Title: At1g10850 Leucine-rich repeat protein kinase family protein, Arabidopsis thaliana [AT1G10850]

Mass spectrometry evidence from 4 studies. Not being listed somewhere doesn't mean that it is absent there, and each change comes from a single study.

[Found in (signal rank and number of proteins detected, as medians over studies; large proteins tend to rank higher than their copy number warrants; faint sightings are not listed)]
- seed	no. 3400 of 7800 (1 study)

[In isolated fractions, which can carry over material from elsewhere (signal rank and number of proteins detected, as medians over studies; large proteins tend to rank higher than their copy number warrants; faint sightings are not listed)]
- root, plasma membrane	no. 990 of 4800 (1 study)

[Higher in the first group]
- whole seedlings of Arabidopsis thaliana Col-0 grown 3 days in the dark | 72 h white light vs 0 h (etiolated) | 1.8x (n=3)

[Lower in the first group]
- seeds of Arabidopsis thaliana accession Col-0 | imbibed (48 h) vs freshly harvested seeds, polysomal fraction | 3.1x (n=3)